Mus musculus RIKEN cDNA C330007P06 gene (C330007P06Rik)

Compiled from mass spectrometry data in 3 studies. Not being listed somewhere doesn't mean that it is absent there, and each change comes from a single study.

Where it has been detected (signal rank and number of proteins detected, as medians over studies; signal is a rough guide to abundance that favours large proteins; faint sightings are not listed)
- neural progenitor cells; no. 1700 of 6300 (1 study)
- AML12 cells; no. 2700 of 4100 (1 study)
- pluripotent stem cells; no. 3700 of 7000 (1 study)

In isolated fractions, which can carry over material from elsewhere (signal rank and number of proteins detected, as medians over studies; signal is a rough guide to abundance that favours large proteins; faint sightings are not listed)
- pluripotent stem cells, chromatin; no. 1600 of 5600 (1 study)